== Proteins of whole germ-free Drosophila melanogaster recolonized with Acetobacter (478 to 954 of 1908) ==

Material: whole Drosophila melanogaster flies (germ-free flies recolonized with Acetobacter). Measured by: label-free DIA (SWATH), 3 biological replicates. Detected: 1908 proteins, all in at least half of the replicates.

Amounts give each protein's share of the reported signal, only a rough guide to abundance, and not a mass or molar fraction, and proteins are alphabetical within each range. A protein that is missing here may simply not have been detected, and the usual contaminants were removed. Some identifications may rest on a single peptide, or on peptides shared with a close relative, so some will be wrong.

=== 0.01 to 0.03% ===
ACB domain-containing protein (Acbp5) [Q9VSP9]; Acetyl-coenzyme A synthetase (AcCoAS) [Q9VP61]; Acyl-coenzyme A oxidase 1 (Acox1) [Q7KML2]; Accessory gland protein Acp62F (Acp62F) [O46202]; Adult cuticle protein 65Aa (Acp65Aa) [P91941]; Accessory gland protein Acp76A (Acp76A) [Q9VVW1]; Adenylosuccinate lyase (AdSL) [Q9VEP6]; Adenylosuccinate synthetase (Adss) [Q9Y0Y2]; 1,4-alpha-glucan branching enzyme (AGBE) [A1Z992]; PlsC domain-containing protein (Agpat3) [D5AEK7]; Alanine--glyoxylate aminotransferase (Agxt) [Q9W3Z3]; Adenosylhomocysteinase (Ahcy) [Q27580]; Arginine kinase (AK-3) [Q9VF23]; Adenylate kinase 2 (Ak2) [Q9U915]; Aldedh domain-containing protein (Aldh7A1) [Q8SXQ1]; Carboxylic ester hydrolase (alpha-Est7) [Q9VIB5]; Alpha-soluble NSF attachment protein (alphaSnap) [Q23983]; Endophilin-A (Amph) [Q7KLE5]; Lipase domain-containing protein (anon-SAGE:Wang-122) [Q0E8T1]; Aldo_ket_red domain-containing protein (anon-WO0172774.89) [Q9VTY2]; Annexin B10 (AnxB10) [P22465]; Aldehyde oxidase 1 (AOX1) [Q9VF53].
FAD-binding PCMH-type domain-containing protein (AOX3) [Q9VF51]; Abhydrolase_2 domain-containing protein (Apt1) [M9PEW1]; Electrogenic aspartate/glutamate antiporter Aralar, mitochondrial (Aralar) [Q9VA73]; Argininosuccinate lyase, isoform B (Argl) [Q9VLG9]; ADP-ribosylation factor-like protein 8 (Arl8) [Q9VHV5]; Phosrestin-2 (Arr1) [P15372]; TPR_REGION domain-containing protein (Asph) [A0A0B4KFS5]; Asperous, isoform A (aspr) [Q9W5X1]; ATP synthase subunit e, mitochondrial (ATPsynE) [O77134]; Barrier-to-autointegration factor (baf) [Q9VLU0]; Uncharacterized protein, isoform A (Bbd) [A1ZBU8]; BcDNA.GH02439 (BcDNA.GH02439) [Q9Y164]; FI03949p (BcDNA:GH02340) [Q9VZZ7]; ATP synthase F1 subunit epsilon (BcDNA:RE33866) [Q0E8X8]; Uncharacterized protein, isoform O (BcDNA:RH27395) [A0A0B4K897]; Protein borderless (bdl) [Q9U4G1]; UPAR/Ly6 domain-containing protein bero (bero) [Q9VII1]; Peptidase_M24 domain-containing protein (BEST:CK00496) [Q9VRP2]; BG642163, isoform A (BG642163) [Q3HKQ0]; Bomanin bicipital 3, isoform A (BomBc3) [Q9VD48]; FI13205p (bs30c03.y1) [Q9VQS0]; Calcium/calmodulin-dependent protein kinase type II alpha chain (CaMKII) [Q00168].
Calcineurin subunit B type 2 (CanB2) [Q24214]; Adenylyl cyclase-associated protein (capt) [Q9VPX6]; T-complex protein 1 subunit gamma (CCT3) [P48605]; T-complex protein 1 subunit eta (CCT7) [Q9VHL2]; CCT-theta (CCT8) [Q7K3J0]; TPR_REGION domain-containing protein (Cdc16) [Q9VCN6]; Cdc42 homolog (Cdc42) [P40793]; Methylthioribose-1-phosphate isomerase (CG11334) [Q9V9X4]; CHK domain-containing protein (CG13657) [Q9VBT4]; Uncharacterized protein (CG17022) [Q9VLB4]; Probable methylmalonate-semialdehyde/malonate-semialdehyde dehydrogenase [acylating], mitochondrial (CG17896) [Q7KW39]; Calponin-homology (CH) domain-containing protein (CG3950) [M9PDW8]; Dolichyl-diphosphooligosaccharide--protein glycosyltransferase subunit 1 (CG5364) [Q76NQ0]; ZM domain-containing protein (CG8154) [M9PF57]; UPAR/Ly6 domain-containing protein CG9338 (CG9338) [Q9VIH9]; Clathrin heavy chain (Chc) [P29742]; Coiled-coil-helix-coiled-coil-helix domain containing 3 (Chchd3) [Q9VA18]; Filamin-A (cher) [Q9VEN1]; Chaoptin (chp) [P12024]; Chitinase 6, isoform C (Cht6) [M9NDS9]; Ciboulot, isoform A (cib) [O97428]; CDGSH iron-sulfur domain protein (Cisd) [Q9VAM6].
Chloride intracellular channel Clic (Clic) [Q9VY78]; Cyclic nucleotide-binding domain-containing protein (CngB) [Q9W2D5]; Vesicle-fusing ATPase 1 (comt/Nsf2) [P46461]; Protein 4.1 homolog (cora) [Q9V8R9]; Cytochrome c oxidase subunit 5B, isoform A (COX5B) [Q9VMB9]; Cytosolic Prostaglandin E synthase (cPges) [Q9VH95]; Cuticular protein 65Au, isoform A (Cpr65Au) [Q9I7Q5]; GEO08256p1 (CT27394) [Q9W306]; CHK domain-containing protein (CT33083) [Q9VBT8]; RH39096p (CtsK2) [A1ZAU4]; Cytochrome P450 6a2 (Cyp6a2) [P33270]; Cytochrome P450 6g1 (Cyp6g1) [Q9V674]; Cystatin-like protein (Cys) [P23779]; Cytochrome b5 (Cyt-b5) [Q9V4N3]; Coatomer subunit delta (deltaCOP) [Q9W555]; Dynein heavy chain, cytoplasmic (Dhc64C) [P37276]; Dihydropteridine reductase (Dhpr) [Q9VSU6]; Protein dj-1beta (dj-1beta) [Q9VA37]; Disks large 1 tumor suppressor protein (dlg1) [P31007]; Aldo_ket_red domain-containing protein (dm1) [Q9Y112]; CHK domain-containing protein (Dmel\CG10513) [Q9VBT7]; CHK domain-containing protein (Dmel\CG10562) [Q961Q8].
TPR_REGION domain-containing protein (Dmel\CG11396) [Q9VPB6]; FGGY carbohydrate kinase domain-containing protein (Dmel\CG11594) [Q9VZJ8]; Uncharacterized protein, isoform C (Dmel\CG11857) [A0A140SRF8]; RE51612p (Dmel\CG11980) [Q8INP9]; RE01652p (Dmel\CG12171) [Q9VNF3]; CG14292-PA (Dmel\CG14292) [Q9VE26]; Glyoxalase domain-containing protein 4 (Dmel\CG1532) [Q9VRD4]; Elongation of very long chain fatty acids protein (Dmel\CG16904) [Q9VH57]; GEO08953p1 (Dmel\CG17472) [Q9VIL5]; Fatty acyl-CoA reductase (Dmel\CG17560) [Q9VES6]; propanoyl-CoA C-acyltransferase (Dmel\CG17597) [Q9VJ44]; GH14494p (Dmel\CG17919) [Q9VI09]; CRAL_TRIO_N domain-containing protein (Dmel\CG1902) [Q7K1M4]; Mitochondrial 2-oxoglutarate/malate carrier protein (Dmel\CG1907) [Q9VAJ9]; Aminopeptidase (Dmel\CG31198) [Q8IN25]; Cystatin domain-containing protein (Dmel\CG31313) [Q8SZN1]; Peptidase S1 domain-containing protein (Dmel\CG34295) [A8JRF1]; Enoyl-CoA delta isomerase 1, mitochondrial (Dmel\CG4592) [Q9VL66]; Lipase domain-containing protein (Dmel\CG5162) [Q9VX69]; SCP2 domain-containing protein (Dmel\CG5590) [Q9VB10]; CRAL-TRIO domain-containing protein (Dmel\CG5958) [Q9VM12]; FAA_hydrolase domain-containing protein (Dmel\CG6028) [Q95SI7].
Luciferin 4-monooxygenase (Dmel\CG6178) [Q9VCC6]; Protein quiver (Dmel\CG6329) [Q7K188]; Aminomethyltransferase (Dmel\CG6415) [Q9VKR4]; MFS domain-containing protein (Dmel\CG6484) [Q7K3P6]; RH57257p (Dmel\CG7322) [Q9VWP2]; Amidase domain-containing protein (Dmel\CG7910) [Q9VHW0]; Uncharacterized protein, isoform B (Dmel\CG9029) [X2JDB2]; Uncharacterized protein (Dmel\CG9150) [Q9VMH9]; MIP09469p (Dmel\CG9380) [Q0E8V8]; RH02475p (Dmel\CG9394) [Q9W2L6]; CHK domain-containing protein (Dmel\CG9498) [Q9VMF0]; Dodeca-satellite-binding protein 1, isoform A (Dp1) [Q7KN75]; Ejaculatory bulb-specific protein 1 (Ebp) [Q9U6L5]; Transmembrane emp24 domain-containing protein eca (eca) [Q9I7K5]; Entomoglyceroporin 4, isoform F (Eglp4) [A0A0B4KFZ1]; Eukaryotic translation initiation factor 2 subunit 1 (eIF2alpha) [P41374]; Eukaryotic translation initiation factor 3 subunit G-1 (eIF3g1) [Q9W4X7]; Eukaryotic translation initiation factor 3 subunit J (eIF3j) [Q7K550]; Eukaryotic translation initiation factor 4G1, isoform B (eIF4G1) [A8DZ29]; Ubiquitin-like domain-containing protein (EloB) [O44226]; Coatomer subunit epsilon (epsilonCOP) [Q9Y0Y5]; Electron transfer flavoprotein-ubiquinone oxidoreductase (Etf-QO) [Q7JWF1].
Fasciclin-1 (Fas1) [P10674]; 3-oxoacyl-[acyl-carrier-protein] reductase (FASN2) [M9PB21]; 3-oxoacyl-[acyl-carrier-protein] reductase (FASN3) [Q7PLB8]; Failed axon connections (fax) [Q95RI5]; Fructose-bisphosphatase (fbp) [A0A0U1RVK6]; Alcohol dehydrogenase class-3 (Fdh) [P46415]; Adrenodoxin-like protein 2, mitochondrial (Fdx2) [Q8SZA8]; Ferritin (Fer1HCH) [A0A0B4KI27]; FI19014p1 (Fim) [Q8IQZ7]; Peptidylprolyl isomerase (Fkbp14) [A0A0B4K7C5]; FK506-binding protein 59 (Fkbp59) [Q9VL78]; Fragile X messenger ribonucleoprotein 1 homolog (Fmr1) [Q9NFU0]; cGMP-dependent protein kinase, isozyme 2 forms cD4/T1/T3A/T3B (for) [Q03043]; RE45833p (Fundc1) [Q9VL16]; (S)-3-amino-2-methylpropionate transaminase (Gabat) [Q9VW68]; Glutamate decarboxylase (Gad1) [P20228]; UDP-glucose 4-epimerase (Gale) [Q9W0P5]; Guanine nucleotide-binding protein subunit beta-1 (Gbeta13F) [P26308]; Guanine nucleotide-binding protein subunit gamma-1 (Ggamma1) [P38040]; Guanine nucleotide-binding protein subunit gamma-e (Ggamma30A) [Q9NFZ3]; Short/branched chain specific acyl-CoA dehydrogenase, mitochondrial (GH07925p) [Q9VVU1]; Putative hydroxypyruvate isomerase (Gip) [P36951].
Glyoxalase I (Glo1) [A1Z6X6]; Bifunctional glutamate/proline--tRNA ligase (GluProRS) [P28668]; Glycine N-methyltransferase (Gnmt) [Q9VG42]; Gp150, isoform D (Gp150) [Q8MLT4]; Glutaredoxin domain-containing protein (Grx1) [Q9VVT6]; Glutaredoxin domain-containing protein (Grx4) [Q9VJZ6]; Glutamine amidotransferase type-2 domain-containing protein (GS) [M9NFH8]; FI01423p (GstE3) [A1ZB68]; Glutathione S transferase O3 (GstO3) [Q9VSL2]; Phosphotransferase (Hex-A) [Q9W330]; Histone H1 (His1) [P02255]; Adipocyte plasma membrane-associated protein Hemomucin (Hmu) [Q9VB46]; Hsc70Cb, isoform G (Hsc70Cb) [M9MSL3]; Heat shock protein 27 (Hsp27) [P02518]; Protein hu-li tai shao (hts) [Q02645]; Chitinase-like protein Idgf4 (Idgf4) [Q9W303]; Igloo, isoform A (igl) [Q7JPS2]; Inositol-3-phosphate synthase (Inos) [O97477]; Kazachoc, isoform G (kcc) [A0A0B4LGD3]; JmjC domain-containing histone demethylation protein 1 (Kdm2) [Q9VHH9]; Male fertility factor kl5 (kl-5) [Q5LJN5]; KASH domain-containing protein (klar) [M9PGK7].
Kinesin motor domain-containing protein (Klp3A) [Q9XZ29]; Klaroid protein (koi) [A0A0B4KEE4]; Karst, isoform E (kst) [A8JNJ6]; Lethal(2) giant larvae protein (l(2)gl) [P08111]; Lamin-C (LamC) [Q03427]; Short-chain dehydrogenase/reductase 3 (Ldsdh1) [Q9W3K9]; C-type lectin domain-containing protein (lectin-29Ca) [Q9VLM0]; C-type lectin domain-containing protein (lectin-30A) [Q6GV06]; C-type lectin domain-containing protein (lectin-46Ca) [A1Z7Z6]; Mitochondrial proton/calcium exchanger protein (Letm1) [P91927]; Alpha-mannosidase (LManII) [Q8IPB7]; Alpha-mannosidase (LManV) [Q9VLH9]; U6 snRNA-associated Sm-like protein LSm1 (LSm1) [Q9W2K2]; Larval serum protein 2 (Lsp2) [Q24388]; Aconitate hydratase, mitochondrial (mAcon2) [Q8T4D6]; Enoyl-[acyl-carrier-protein] reductase, mitochondrial (Mecr) [Q9V6U9]; AT14585p (mil) [Q9VAZ1]; Multiple inositol polyphosphate phosphatase 1 (Mipp1) [Q9VV72]; Dual specificity protein phosphatase (MKP-like) [X2JEB8]; Moesin/ezrin/radixin homolog 1 (Moe) [P46150]; KASH domain-containing protein (Msp300) [M9MRJ4]; DUF3736 domain-containing protein (Msr-110) [Q8IQ63].
NADH-ubiquinone oxidoreductase chain 1 (mt:ND1) [P18929]; S-methyl-5'-thioadenosine phosphorylase (Mtap) [Q9V813]; Nascent polypeptide-associated complex subunit alpha (Nacalpha) [Q94518]; Complex I-B14 (ND-B14) [Q7JZK1]; Complex I-B16.6 (ND-B16.6) [Q9W402]; NADH dehydrogenase [ubiquinone] 1 beta subcomplex subunit 9 (ND-B22) [Q9VJZ4]; Complex I-B8 (ND-B8) [Q9VR00]; GEO10306p1 (NEST:bs26d12) [A1Z9W8]; Nipped-B protein (Nipped-B) [Q7PLI2]; Protein NipSnap (Nipsnap) [Q9VXK0]; Neuroglian (Nrg) [P20241]; NTPase, isoform F (NTPase) [M9PBV2]; General odorant-binding protein 99a (Obp99a) [Q9VAJ4]; Osiris 10a (Osi10a) [Q9VNN0]; Dolichyl-diphosphooligosaccharide--protein glycosyltransferase 48 kDa subunit (Ost48) [Q24319]; Dolichyl-diphosphooligosaccharide--protein glycosyltransferase subunit 2 (OstDelta) [Q7K110]; GH23568p (parvin) [Q9VWD0]; Pyridoxal kinase (Pdxk) [Q7KUC2]; LP12095p (Pebp1) [Q9VD01]; ethanolamine-phosphate cytidylyltransferase (Pect) [Q9VK25]; Leukotriene A(4) hydrolase (pepCG10602) [Q9VJ39]; Phosphoribosylformylglycinamidine synthase (Pfas) [P35421].
6-phosphogluconate dehydrogenase, decarboxylating (Pgd) [P41572]; Prohibitin 1 (Phb1) [P24156]; Phosphatidylinositol glycan anchor biosynthesis class S (PIG-S) [Q9VC10]; cAMP-dependent protein kinase type II regulatory subunit (Pka-R2) [P81900]; Phosphatase 1 nuclear targeting subunit, isoform D (PNUTS) [Q7KU01]; Protein purity of essence (poe) [Q9VLT5]; ApaG domain-containing protein (POLDIP2) [Q8IPQ6]; GH26960p (Porin2) [Q9VKP2]; Serine/threonine-protein phosphatase alpha-2 isoform (Pp1-87B) [P12982]; Serine/threonine-protein phosphatase PP2A 65 kDa regulatory subunit (Pp2A-29B) [P36179]; Papilin (Ppn) [Q868Z9]; Tyrosinase_Cu-bd domain-containing protein (PPO1) [Q7K2W6]; Phenoloxidase 2 (PPO2) [Q9V521]; Proteasome subunit alpha type-6 (Prosalpha1) [Q9XZJ4]; Proteasome subunit alpha type-7-1 (Prosalpha4) [P22769]; Proteasome subunit alpha type-5 (Prosalpha5) [Q95083]; Proteasome subunit alpha type-3 (Prosalpha7) [Q9V5C6]; Proteasome subunit beta (Prosbeta1) [A0AQH0]; Proteasome subunit beta (Prosbeta4) [Q9VJJ0]; Proteasome subunit beta type-4 (Prosbeta7) [Q9VNA5]; Ribose-phosphate diphosphokinase (Prps) [Q9VT33]; Thioredoxin domain-containing protein 5 homolog (prtp) [Q9VYV3].
Puromycin-sensitive aminopeptidase (Psa) [Q8IRH1]; Purine-rich binding protein-alpha, isoform B (Pur-alpha) [Q9V4D9]; MICOS complex subunit MIC13 homolog QIL1 (QIL1) [Q9VVH3]; Rab11 (Rab11) [O18335]; Ras-related protein Rab-2 (Rab2) [O18333]; Rhea, isoform B (rhea) [Q9VSL8]; Large ribosomal subunit protein uL16 (RpL10) [O61231]; Large ribosomal subunit protein eL15 (RpL15) [O17445]; Large ribosomal subunit protein eL18 (RpL18) [Q9VS34]; Ribosomal_L23eN domain-containing protein (RpL23A) [Q9W0A8]; KOW domain-containing protein (RpL26) [Q9VVU2]; Large ribosomal subunit protein uL15 (RpL27A) [P41092]; Large ribosomal subunit protein uL3 (RpL3) [O16797]; Large ribosomal subunit protein eL8 (RpL7A) [P46223]; Small ribosomal subunit protein eS10B (RpS10b) [Q9VWG3]; Small ribosomal subunit protein eS12 (RpS12) [P80455]; Small ribosomal subunit protein eS19A (RpS19a) [P39018]; Small ribosomal subunit protein uS5 (RpS2) [P31009]; Small ribosomal subunit protein uS10 (RpS20) [P55828]; Small ribosomal subunit protein eS21 (RpS21) [O76927]; 40S ribosomal protein S27 (RpS27) [Q9VBU9]; Small ribosomal subunit protein uS14 (RpS29) [Q9VH69].
Small ribosomal subunit protein uS7A (RpS5a) [Q24186]; 26S proteasome regulatory subunit 7 (Rpt1) [Q7KMQ0]; 26S proteasome regulatory subunit 8 (Rpt6) [O18413]; Reticulon-like protein (Rtnl1) [E1JHT6]; Pleckstrin homology domain-containing family F member 1 homolog (rush) [O76902]; Ryanodine receptor (RyR) [Q24498]; Synapse-associated protein of 47 kDa (Sap47) [Q960T2]; Sacchrp_dh_NADP domain-containing protein (Sccpdh2) [Q9VG81]; Succinyl-CoA:3-ketoacid-coenzyme A transferase, mitochondrial (Scot) [Q9W058]; Kazal-like domain-containing protein (Sfp33A3) [E1JHG2]; Sideroflexin-2 (Sfxn2) [Q9VVW3]; Fatty acyl-CoA reductase (Sgp) [Q9VLJ7]; Dynamin (shi) [P27619]; Charged multivesicular body protein 4 (shrb) [Q8T0Q4]; Protein kinase domain-containing protein (Slik) [Q9W179]; PABS domain-containing protein (Sms) [X2JGL7]; Accessory gland-specific peptide 70A (SP) [P05623]; Arylalkylamine N-acetyltransferase 1 (speck) [Q94521]; Sphingosine-1-phosphate lyase (Sply) [Q9V7Y2]; Small ribosomal subunit protein uS2 (sta) [P38979]; TPR_REGION domain-containing protein (Stip1) [Q9VPN5]; PDZ domain-containing protein (Syn1) [Q9VNY2].
Syncrip, isoform Q (Syp) [A0A0B4KHI4]; Beta-alanyl-dopamine/carcinine hydrolase (t) [Q9W369]; Signal sequence receptor subunit delta (Tapdelta) [Q7KLX3]; Translationally-controlled tumor protein homolog (Tctp) [Q9VGS2]; AT01533p (Tmem214) [Q9VKM7]; Tropomodulin, isoform N (tmod) [A0A0B4K6N4]; DNA topoisomerase 3-alpha (Top3alpha) [Q9NG98]; Protein Turandot C (TotC) [Q8IN43]; Troponin C, isoform 3 (TpnC73F) [P47949]; Tripeptidyl-peptidase 2 (TppII) [Q9V6K1]; Trehalose transporter 1 (Tret1) [A1Z8N1]; Component 3 of promoter of RISC (trsn) [Q7JVK6]; Staphylococcal nuclease domain-containing protein 1 (Tudor-SN) [Q9W0S7]; Lactamase_B domain-containing protein (tzn) [Q8IPU3]; Ubiquitin carboxyl-terminal hydrolase (Uch) [P35122]; UDP-glucuronosyltransferase (Ugt49B1) [Q9W2J4]; Cytochrome b-c1 complex subunit 7 (UQCR-14) [Q9VXI6]; Protein unzipped (uzip) [P10379]; V-type proton ATPase subunit C (Vha44) [Q9V7N5]; Vinculin (Vinc) [O46037]; FI07211p (vir-1) [Q0E8R1]; Vacuolar protein sorting-associated protein 35 (Vps35) [Q9W277].
Widerborst, isoform H (wdb) [A0A6F7R657]; Protein windpipe (wdp) [Q9W266]; CSD domain-containing protein (yps) [Q95RE4]; PDZ domain-containing protein (Zasp67) [Q9VT49]; Peptidylprolyl isomerase (zda) [Q7K3D4]; Myosin heavy chain, non-muscle (zip) [Q99323].

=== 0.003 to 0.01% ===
Medium-chain acyl-CoA ligase ACSF2, mitochondrial (Acsf2) [Q9VMR6]; Long-chain-fatty-acid--CoA ligase (ACSL1) [Q9VVT8]; AAA domain-containing protein (AFG3L2) [Q8T4G5]; AMP deaminase (AMPdeam) [X2JEY5]; Alpha-amylase A (Amy-p) [P08144]; LD45254p (anon-WO0118547.398) [Q9V9U3]; Uncharacterized protein (anon-WO0140519.135) [Q9VQP5]; ADP/ATP translocase (Ant2) [O62526]; Protein kinase domain-containing protein (Ask1) [Q9VDS9]; Atlastin (atl) [Q9VC57]; Bacchus (Bacc) [Q9VQF7].
Transmembrane emp24 domain-containing protein bai (bai) [Q8SXY6]; Ubiquitin-conjugating enzyme E2 N (ben) [P35128]; Tubulin beta chain (betaTub97EF) [Q8MST5]; Bicoid stability factor (bsf) [Q9VJ86]; Importin-13 (cdm) [Q9VEC5]; Juvenile hormone binding protein 5, isoform C (cg10407) [A0A126GUV0]; Beta-lactamase-like protein 2 homolog (CG12375) [Q9VLS9]; Uncharacterized protein, isoform H (CG17926) [M9NFP8]; Uncharacterized protein, isoform C (CG33291) [M9PFY3]; Uncharacterized protein, isoform E (CG42286) [Q9VHR2]; FI15274p1 (CG8446-RE) [G2J5Z0].
Peptidase_M28 domain-containing protein (CG9416-PA) [Q8MT48]; Uncharacterized protein, isoform B (CG9480) [A0A0B4LH29]; GOLD domain-containing protein (CHOp24) [Q9W4K0]; Coronin (coro) [A0A0B4KEJ7]; Cuticular protein 49Aa (Cpr49Aa) [A8DRW0]; Cuticular protein 49Ab (Cpr49Ab) [A1Z8Y3]; Cuticular protein 67B (Cpr67B) [Q9VSY0]; Cuticular protein 72Ec (Cpr72Ec) [Q9VV46]; Complexin (cpx) [Q8IPM8]; Crystallin, isoform A (Crys) [Q9VKE2]; DUF753 domain-containing protein (CT14230) [Q9W2C5].
Aldedh domain-containing protein (CT19744) [A0A0B4K6I6]; Pept_C1 domain-containing protein (CtsB) [Q9VY87]; Cytochrome P450 4e2 (Cyp4e2) [Q27606]; Probable cytochrome P450 6d5 (Cyp6d5) [Q9VFP1]; Probable cytochrome P450 6w1 (Cyp6w1) [Q9V9L1]; CYTOSOL_AP domain-containing protein (Dip-B) [Q9VFQ9]; Uncharacterized protein (Dmel\CG10505) [Q9W2I5]; DUF725 domain-containing protein (Dmel\CG10911) [Q7JW48]; SCP2 domain-containing protein (Dmel\CG11151) [Q9VY92]; GH11587p (Dmel\CG1324) [Q9VRB7]; Uncharacterized protein, isoform L (Dmel\CG1674) [H9XVM9].
GH08048p (Dmel\CG1774) [Q9V9W4]; Zinc carboxypeptidase A 1 (Dmel\CG2915) [Q0E9F9]; Uncharacterized protein (Dmel\CG30395) [Q8MLV0]; Ketoreductase domain-containing protein (Dmel\CG31548) [Q8IPP8]; DAO domain-containing protein (Dmel\CG3270) [A1Z6N5]; Uncharacterized protein (Dmel\CG34034) [E1JIS4]; Cytochrome b5 heme-binding domain-containing protein (Dmel\CG3566) [Q8IRR0]; Uncharacterized protein (Dmel\CG43788) [A0A0B4KEX7]; Multidrug resistance protein 5, isoform E (Dmel\CG4562) [A0A0B4KGI0]; Enoyl-CoA delta isomerase 1, mitochondrial (Dmel\CG4598) [Q9VL68]; FI03324p (Dmel\CG4752) [Q9W247].
3-hydroxyisobutyryl-CoA hydrolase, mitochondrial (Dmel\CG5044) [Q86BP1]; GH25158p (Dmel\CG5399) [Q9VF46]; LP10922p (Dmel\CG5618) [Q9VPH6]; GH25425p (Dmel\CG6180) [Q9VK60]; Nudix hydrolase domain-containing protein (Dmel\CG8128) [Q9VXR9]; GH17516p (Dmel\CG8768) [Q8T0N5]; GH26015p (Dmel\CG8888) [Q7K3N4]; RH17287p (Dmel\CG9360) [Q9VYU9]; Inositol-1-monophosphatase (Dmel\CG9391) [Q7KTW5]; Delta(3,5)-Delta(2,4)-dienoyl-CoA isomerase, mitochondrial (Dmel\CG9577) [Q9W5W8]; Phosphoglycerate kinase (Dmel\CG9961) [Q9VQF4].
Deoxyribonuclease II (DNaseII) [Q9VED8]; Eukaryotic translation initiation factor 4C (eIF1A) [Q9VEA1]; Eukaryotic translation initiation factor 2 subunit 3 (eIF2gamma) [Q24208]; Eukaryotic translation initiation factor 3 subunit C (eIF3c) [A1ZAX1]; L-type lectin-like domain-containing protein (ergic53) [Q9V3A8]; Extended synaptotagmin-like protein 2, isoform C (Esyt2) [A0A0B4K6F9]; AMP-binding domain-containing protein (Fatp1) [E1JHE4]; Protein anoxia up-regulated (fau) [C0HK95]; Unc-112-related protein (Fit1) [Q9VZI3]; Actin-interacting protein 1 (flr) [Q9VU68]; GH01837p (FOHSDR) [Q9VDC0].
Gelsolin (Gel) [Q07171]; Glycerol-3-phosphate dehydrogenase (Gpdh3) [Q8IN06]; CYTOSOL_AP domain-containing protein (grsm) [A0A0C4FEI8]; GH14654p (GstE1) [Q7KK90]; Glutathione S transferase E6 (GstE6) [A1ZB71]; Glutathione S transferase T1 (GstT1) [Q7K0B6]; GH16740p (GstT4) [Q8MRM0]; 3-hydroxyisobutyrate dehydrogenase, mitochondrial (Hibadh) [Q9V8M5]; Hsc70-interacting protein 1 (HIP/HIP-R) [C4NYP8]; FI23914p1 (HIPP1) [Q9VPB0]; Protein henna (Hn) [P17276].
4-hydroxyphenylpyruvate dioxygenase (Hpd) [Q9VPF3]; Insulin-degrading enzyme (Ide) [P22817]; GH20621p (Jhbp13) [Q9VK12]; Cysteine-S-conjugate beta-lyase 2 (Kyat) [Q8SXC2]; Laminin subunit beta-1 (LanB1) [P11046]; Phosphatidylinositol-binding clathrin assembly protein LAP (lap) [Q9VI75]; L-lactate dehydrogenase (Ldh) [Q95028]; Lipid storage droplets surface-binding protein 1 (Lsd-1) [Q9VCI3]; GM14617p (Mccc1) [Q9V9T5]; LD23292p (Mcr) [Q9VLT3]; Peroxisomal multifunctional enzyme type 2 (Mfe2) [Q9VXJ0].
Mitochondrial import receptor subunit TOM22 homolog (mge) [Q9VZL1]; [F-actin]-monooxygenase Mical (Mical) [Q86BA1]; NADH-ubiquinone oxidoreductase chain 3 (mt:ND3) [P18930]; GEO11417p1 (ND-AGGG) [Q7PL91]; NADH dehydrogenase [ubiquinone] 1 subunit C2 (ND-B14.5B) [Q9VQM2]; Nidogen (Ndg) [A1Z877]; Neither inactivation nor afterpotential protein C (ninaC) [P10676]; Neurexin-4 (Nrx-IV) [Q94887]; Nuclear migration protein nudC (nudC) [Q9VVA6]; IP02289p (Obp56f) [Q7KE32]; General odorant-binding protein 99b (Obp99b) [Q9VAI6].
Zinc finger protein on ecdysone puffs (Pep) [P41073]; Peroxin 6, isoform D (Pex6) [A1Z8D1]; Probable prefoldin subunit 2 (Pfdn2) [Q9VTE5]; Protein Pixie (pix) [Q9VSS1]; cAMP-dependent protein kinase type I regulatory subunit (Pka-R1) [P16905]; GM01519p (Pld3) [Q9VIF2]; DNA polymerase epsilon subunit 2 (PolE2) [Q9VRQ7]; RuvB-like helicase 1 (pont) [Q9VH07]; Serine/threonine-protein phosphatase (PpD5) [Q9W2A5]; Protoporphyrinogen oxidase (Ppox) [Q9VC52]; Prominin, isoform D (prom) [B7YZQ3].
Rab32, isoform B (Rab32) [A1Z7S3]; UV excision repair protein RAD23 (Rad23) [Q9V3W9]; Ras-related protein Rap1 (Rap1) [P08645]; RNA-binding protein 1 (Rbp1) [Q02427]; Putative riboflavin kinase (Rfk) [O76206]; Rho GDP-dissociation inhibitor 3 (RhoGDI) [Q9VW59]; Large ribosomal subunit protein uL1 (RpL10Ab) [Q9VTP4]; Large ribosomal subunit protein uL14 (RpL23) [P48159]; Large ribosomal subunit protein eL38 (RpL38) [Q9W5N2]; 26S proteasome non-ATPase regulatory subunit 2 (Rpn1) [Q9VW54]; 26S proteasome non-ATPase regulatory subunit 8 (Rpn12) [Q9V436].
PCI domain-containing protein (Rpn5) [Q9V3Z4]; 26S proteasome non-ATPase regulatory subunit 11 (Rpn6) [Q7KLV9]; 26S proteasome non-ATPase regulatory subunit 7 (Rpn8) [P26270]; 26S proteasome non-ATPase regulatory subunit 13 (Rpn9) [Q7KMP8]; Small ribosomal subunit protein uS17 (RpS11) [Q0E9B6]; Small ribosomal subunit protein uS13 (RpS18) [P41094]; 26S proteasome regulatory subunit 4 (Rpt2) [P48601]; FI21236p1 (rump) [Q9VHC7]; O-phosphoseryl-tRNA(Sec) selenium transferase (SecS) [Q9VNE3]; Seryl-tRNA synthetase (SerRS) [Q9VQL1]; RT04067p (Sfp35C) [D1Z365].
TPR_REGION domain-containing protein (Sgt) [Q9VJD4]; DnaJ homolog shv (shv) [Q9VPQ2]; Peptidase S1 domain-containing protein (SP191) [Q8T429]; RNA-binding protein squid (sqd) [Q08473]; Thioester-containing protein 4, isoform C (Tep4) [M9PDR0]; Protein Turandot A (TotA) [Q8IN44]; Troponin C, isoform 2 (TpnC47D/TpnC73F) [P47948]; Trehalase (Treh) [Q9W2M2]; Terribly reduced optic lobes, isoform AT (trol) [Q9W4Y3]; Translocation protein SEC62 (Trp1) [Q9VL49]; Thrombospondin, isoform A (Tsp) [Q9VM97].
Tetraspanin (Tsp5D) [M9PDV2]; Signal peptidase complex catalytic subunit SEC11 (twr) [O97066]; Ubiquitin-conjugating enzyme E2-18 kDa (Ubc10) [Q7K738]; Ubiquilin-like protein (Ubqn) [Q9VWD9]; UBC core domain-containing protein (Uev1A) [Q9VRL1]; Ubiquitin carboxyl-terminal hydrolase 32 (Usp32) [M9PD06]; V-type proton ATPase subunit G (Vha13) [Q9XZH6]; V-type proton ATPase subunit d 1 (VhaAC39-1) [Q9W4P5]; Protein yellow (yellow-b) [Q9VJI5].